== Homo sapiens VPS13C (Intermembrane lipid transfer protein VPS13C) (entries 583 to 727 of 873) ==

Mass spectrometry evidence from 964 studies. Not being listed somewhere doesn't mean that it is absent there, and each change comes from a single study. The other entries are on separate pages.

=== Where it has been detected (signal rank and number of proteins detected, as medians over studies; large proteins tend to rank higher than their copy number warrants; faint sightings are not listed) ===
• HBEC3-KT cells	no. 2900 of 4600 (1 study)
• BE(2)-C cells	no. 3700 of 7400 (1 study)
• KM12 cells	no. 3200 of 5500 (2 studies, 2600 to 3800)
• RCC4 cells	no. 3400 of 6300 (1 study)
• pancreatic cancer cells	no. 3600 of 7000 (2 studies, 2400 to 4900)
• aortic smooth muscle cells	no. 3200 of 5300 (1 study)
• LS174T cells	no. 3400 of 6000 (1 study)
• WaGa cells (Homo sapiens with Merkel cell polyomavirus)	no. 2900 of 4200 (1 study)
• A1847 cells	no. 3000 of 4400 (1 study)
• Flp-In 293 cells	no. 3900 of 7700 (1 study)
• tumor pericytes	no. 3300 of 5600 (1 study)
• SK-MEL-147 cells	no. 4000 of 8000 (1 study)
• Merkel cell carcinoma xenograft tumor (Homo sapiens with Mus musculus)	no. 4600 of 11000 (1 study)
• SW480 cells	no. 3800 of 6900 (7 studies, 2100 to 5100)
• dentate gyrus	no. 3200 of 4900 (1 study)
• MelJuSo cells	no. 3900 of 6700 (1 study)
• A431 cells	no. 4300 of 8000 (2 studies, 4100 to 4400)
• CD4+ CAR-T cells	no. 3400 of 5100 (1 study)
• Huh7 cells (Homo sapiens with SARS coronavirus)	no. 3900 of 6500 (1 study)
• jejunal enteroids	no. 4000 of 6700 (1 study)
• luminal progenitor cells	no. 3700 of 5800 (1 study)
• choroid plexus organoids	no. 3900 of 6300 (1 study)
• SK-MEL-2 cells	no. 4000 of 6600 (1 study)
• DU145 cells	no. 3800 of 6000 (1 study)
• intestinal organoid monolayers (Homo sapiens with microbial community)	no. 4100 of 6300 (1 study)
• Huh7 cells (Homo sapiens with MERS coronavirus)	no. 4300 of 6900 (1 study)
• H460 cells	no. 4200 of 6500 (1 study)
• NCI-H292 cells	no. 4000 of 6000 (1 study)
• DKFZ-BT40 cells	no. 3900 of 5600 (1 study)
• NCI-H1975 cells	no. 4700 of 7900 (1 study)
• neural progenitor cells	no. 4700 of 7500 (2 studies, 4600 to 4800)
• iPSC-derived cardiac cells	no. 4500 of 6800 (1 study)
• trophectoderm-like cells	no. 5300 of 8600 (1 study)
• QBI-293 cells	no. 4800 of 7000 (1 study)
• IMR-90 cells	no. 5100 of 7500 (1 study)
• BLM cells	no. 5300 of 7700 (1 study)

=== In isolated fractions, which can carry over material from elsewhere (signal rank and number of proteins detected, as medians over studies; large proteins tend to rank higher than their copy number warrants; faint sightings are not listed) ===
• nasal epithelial cells, mucus	no. 79 of 4000 (1 study)
• plasma cells, cell surface	no. 76 of 3500 (1 study)
• bronchial epithelial cells, mucus	no. 93 of 4000 (1 study)
• retinal pigment epithelium, mitochondria-enriched fraction	no. 99 of 4100 (1 study)
• HepG2 cells, mitochondria	no. 87 of 1700 (1 study)
• angular gyrus, sarkosyl-insoluble fraction	no. 190 of 7500 (1 study)
• cerebral cortex, synaptoneurosomes	no. 250 of 5400 (1 study)
• THP-1 macrophages, lipid droplets	no. 130 of 1600 (1 study)
• metastatic melanoma tissue, extracellular vesicles	no. 340 of 6000 (1 study)
• spinal cord, synaptoneurosomes	no. 370 of 5500 (1 study)
• BEL-1 cells, cell surface	no. 260 of 2300 (1 study)
• RT4 cells, amyloid fraction	no. 210 of 1300 (1 study)
• T47D cells, mitochondria	no. 280 of 2100 (1 study)
• A549 cells, late endosomes (Homo sapiens with Influenza A virus)	no. 600 of 7200 (1 study)
• DiFi cells, extracellular nanoparticles	no. 280 of 1300 (1 study)
• MDA-MB-231 cells, mitochondria	no. 370 of 2100 (1 study)
• Jurkat cells, extracellular vesicles	no. 560 of 4600 (1 study)
• RS4;11 cells, cell surface	no. 490 of 2600 (1 study)
• TOM-1 cells, cell surface	no. 480 of 2300 (1 study)
• fibroblasts, organelles (Homo sapiens with Murine respirovirus)	no. 820 of 6700 (1 study)
• blood plasma, depleted of abundant proteins	no. 470 of 2200 (3 studies, 67 to 1400)
• SEM cells, cell surface	no. 530 of 2400 (1 study)
• HEK293T cells, SEC61b-positive ER membrane vesicles	no. 450 of 1700 (1 study)
• fibroblasts, organelles	no. 900 of 6700 (1 study)
• SUP-B15 cells, cell surface	no. 540 of 2300 (1 study)
• HBEC34-KT cells, culture medium	no. 790 of 5000 (1 study)
• ARH-77 cells, cell surface	no. 570 of 2500 (1 study)
• fibroblasts, cytosol	no. 890 of 6100 (1 study)
• angular gyrus, Sarkosyl-soluble fraction	no. 740 of 4000 (1 study)
• KOPN-8 cells, cell surface	no. 540 of 2100 (1 study)
• MCF-12F cells, mitochondria	no. 530 of 2100 (1 study)
• brain white matter, myelin	no. 810 of 4600 (1 study)
• EBV B lymphoblastoid cells, cell surface	no. 630 of 2700 (1 study)
• fibroblasts, cytosol (Homo sapiens with Murine respirovirus)	no. 940 of 5900 (1 study)
• THP-1 cells, culture medium	no. 540 of 2000 (1 study)
• REH cells, cell surface	no. 590 of 2300 (1 study)
• K562 cells, lysosomes	no. 770 of 3700 (1 study)
• appendix, lysosome-enriched fraction	no. 620 of 2100 (1 study)
• PC-3 cells, membranes	no. 910 of 4600 (1 study)
• U2OS cells, mitochondria	no. 620 of 2100 (1 study)
• K562 cells, lysosomal insoluble fraction	no. 820 of 3600 (1 study)
• RPMI 8226 cells, cell surface	no. 840 of 3400 (1 study)
• Huh7 cells, cytoplasm	no. 1100 of 5700 (1 study)
• HEK293T cells, microsomes	no. 1200 of 5600 (1 study)
• HCT116 cells, nucleus	no. 1100 of 4700 (1 study)
• A549 cells, early endosomes (Homo sapiens with Influenza A virus)	no. 1400 of 7400 (1 study)
• cerebral cortex, microvessels	no. 1400 of 6100 (1 study)
• fibroblasts, nucleus (Homo sapiens with Murine respirovirus)	no. 1600 of 6600 (1 study)
• fibroblasts, nucleus	no. 1700 of 6600 (1 study)
• engineered vascular tissue, ECM-enriched extract (guanidine)	no. 2200 of 7800 (1 study)
• engineered vascular tissue, soluble extract	no. 2300 of 8100 (1 study)

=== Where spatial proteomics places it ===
• cytoplasm (UniProt gives mitochondrion and lipid droplet)	MRC-5 cells, fibroblasts
• cytosol (UniProt gives mitochondrion and lipid droplet)	NCI-H1568 cells, NCI-H2009 cells

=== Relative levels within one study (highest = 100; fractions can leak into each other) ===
• PC-3 cells 100, RERF-LC-KJ cells 12
• HCC70 cells 100, SK-BR-3 cells 85, HCC1937 cells 62, HCC1954 cells 62, down to BT-549 cells 55
• HCC1419 cells 100, BT-20 cells 97, T47D cells 93, HCC1143 cells 89, down to SUM149PT cells 37
• Kupffer cells 100, hepatic stellate cells 44, liver sinusoidal endothelial cells 35, hepatocytes 10
• foreskin fibroblasts 100, embryoid bodies 41, induced pluripotent stem cells 29
• HT-29 cells 100, RKO cells 90, induced pluripotent stem cells 55
• BEL-1 cells cell surface 100, TOM-1 cells cell surface 65, SEM cells cell surface 50, SUP-B15 cells cell surface 45, down to BV-173 cells cell surface 19
• ML-2 cells 100, ME-1 cells 95, MM1 cells 82, OCI-AML3 cells 82, down to PLB-985 cells 8
• SH-4 cells 100, A375 cells 68, SK-MEL-1 cells 20, G-361 cells 17, down to RPMI-7951 cells 11
• COG-LL-355h cells 100, COG-LL-317 cells 87, BE-13 cells 85, CCRF-CEM cells 79, down to RPMI-8402 cells 31
• COR-L24 cells 100, TT cells 63, KYSE-270 cells 13, SU.86.86 cells 11
• iPSC-derived endothelial cells 100, HUVEC 50, induced pluripotent stem cells 33
• Jurkat cells 100, SK-N-AS cells 37, CAL-33 cells 28, HEK293T cells 23
• PLC/PRF/5 cells 100, SNU-387 cells 92, SNU-182 cells 67, Hep3B cells 52, down to PH5CH hepatocytes 30
• Jurkat cells 100, LPS141 cells 46, SK-MEL-147 cells 26, A431 cells 25, down to BLM cells 11
• Jurkat cells 100, GAMG cells 69, A549 cells 56, U2OS cells 45, down to MCF7 cells 13
• CaOV3 cells 100, IGROV1 cells 94, SK-OV-3 cells 86, OVSAHO cells 84, down to A2780 cells 47
• fractions of neural stem cells: cytosol 100, whole 95, nucleus 42
• MOLM-16 cells 100, NOMO-1 cells 45, K562 cells 39
• fractions of HEK293T cells: REEP5-positive ER membrane vesicles 100, microsomes 58, whole 55
• fractions of MDA-MB-231 cells: large extracellular vesicles 100, blebbisomes 87, motile vesicles 59, small extracellular vesicles 47

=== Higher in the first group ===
• cisplatin vs dimethylformamide vehicle — human A549 lung carcinoma cells — 1.6x (n=5)
• hESC-macrophage engraftment vs no macrophages, day 3 — engineered cardiac microtissues from human embryonic stem cell-derived cardiomyocytes and fibroblasts — 1.6x (n=7)
• cortical organoids (IDMA medium) vs undifferentiated iPSCs — 10-week cortical organoids differentiated from human induced pluripotent stem cells vs human induced pluripotent stem cells (UCLiOO017-A-1 line) — 3.4x (n=3)
• cortical organoids (BrainPhys medium) vs undifferentiated iPSCs — 10-week cortical organoids differentiated from human induced pluripotent stem cells vs human induced pluripotent stem cells (UCLiOO017-A-1 line) — 4.2x (n=3)
• conversion into adipocyte-like cells vs non-converted fibroblasts — normal human dermal fibroblasts cultured in vitro — 1.7x (n=6)
• 14 days of differentiation (PBS) vs undifferentiated — human neural stem cells differentiated in culture for 14 days vs human neural stem cells in culture — 1.6x (n=3)
• 30 days of differentiation vs undifferentiated stem cells — human neocortex-derived neuroepithelial stem cell cultures — 2.2x (n=3)
• 60 days of differentiation vs undifferentiated stem cells — human neocortex-derived neuroepithelial stem cell cultures — 2x (n=3)
• 90 days of differentiation vs undifferentiated stem cells — human neocortex-derived neuroepithelial stem cell cultures — 2.5x (n=3)
• embryoid bodies vs iPSCs — embryoid bodies differentiated from human hi12 iPSCs vs human hi12 induced pluripotent stem cells — 1.4x (n=3)
• embryoid body differentiation vs undifferentiated stem cells — embryoid bodies differentiated from human H9 embryonic stem cells vs human H9 embryonic stem cells — 1.4x (n=3)
• embryoid body differentiation vs undifferentiated stem cells — embryoid bodies differentiated from human HS980 embryonic stem cells vs human HS980 embryonic stem cells — 1.6x (n=3)
• gefitinib-resistant HCC827/GR vs parental HCC827 — human HCC827 lung adenocarcinoma cells — 1.8x (n=3)
• 25 µM mitragynine (24 h) vs DMSO vehicle — human HT-29 colorectal adenocarcinoma cells — 3x (n=5)
• ionizing radiation-induced senescence vs proliferating cells — human hTERT RPE-1 retinal pigment epithelial cells — 1.6x (n=4)
• Ngn2-induced neurons (18 days) vs hiPSCs — human hiPSC-derived Ngn2-induced neurons vs human hiPSCs — 4.7x (n=2)
• day 2 vs day 0 of neuronal differentiation — H9 human embryonic stem cells differentiating into induced neurons by NGN2 induction — 1.7x (n=2)
• day 4 vs day 0 of neuronal differentiation — H9 human embryonic stem cells differentiating into induced neurons by NGN2 induction — 2.3x (n=2)
• day 6 vs day 0 of neuronal differentiation — H9 human embryonic stem cells differentiating into induced neurons by NGN2 induction — 2x (n=2)
• day 8 vs day 0 of neuronal differentiation — H9 human embryonic stem cells differentiating into induced neurons by NGN2 induction — 2x (n=2); this study has 2 more such comparisons
• 9 days of differentiation vs undifferentiated iPSCs — human iPSC-derived NGN2-induced glial-free excitatory neurons (igNeurons) differentiated from iPSCs — 7.4x (n=3)
• day 40 neurons vs undifferentiated iPSCs — human iPSC-derived NGN2-induced glial-free excitatory neurons (igNeurons) differentiated from iPSCs — 7.5x (n=3)
• day 7 of neuronal induction vs undifferentiated iPSCs — human iPSC-derived cells carrying doxycycline-inducible NGN2, cultured feeder-free — 2.8x (n=3)
• day 14 of neuronal induction vs undifferentiated iPSCs — human iPSC-derived cells carrying doxycycline-inducible NGN2, cultured feeder-free — 2.4x (n=3)
• TNFα and IL-1β stimulation (14 days) vs unstimulated — small extracellular vesicles from the supernatant of human iPSC-derived astrocytes — 1.8x (n=5)
• day 60 vs day 5 of maturation, cTnC D65A mutant — human iPSC-derived cardiomyocytes — 4.5x (n=3)
• iPSC-derived endothelial cells (day 21) vs undifferentiated iPSCs — human iPSC-derived endothelial cells vs human induced pluripotent stem cells — 3.1x (n=3)
• day 17 of differentiation vs day 0 — human induced pluripotent stem cells differentiated into keratinocytes in culture — 2.2x (n=5)
• day 3 of neuronal differentiation vs undifferentiated iPSCs — human KOLF2.1J iPSCs differentiated into neurons in culture — 3x (n=5)
• day 7 of neuronal differentiation vs undifferentiated iPSCs — human KOLF2.1J iPSCs differentiated into neurons in culture — 4.2x (n=5)
• day 10 of neuronal differentiation vs undifferentiated iPSCs — human KOLF2.1J iPSCs differentiated into neurons in culture — 4.8x (n=5)
• day 14 of neuronal differentiation vs undifferentiated iPSCs — human KOLF2.1J iPSCs differentiated into neurons in culture — 4.8x (n=5); this study has 2 more such comparisons
• day 3 vs day 0 of doxycycline-induced NGN3 differentiation — human NGN3-inducible iPSC-derived neurons (NGN3m line) differentiated in culture — 2.7x (n=3)
• day 5 vs day 0 of doxycycline-induced NGN3 differentiation — human NGN3-inducible iPSC-derived neurons (NGN3m line) differentiated in culture — 2.9x (n=3)
• day 21 of differentiation vs day 0 iPSCs — human Ff-I01 iPSCs differentiated into hepatocyte-like cells in 2D culture — 1.9x (n=3)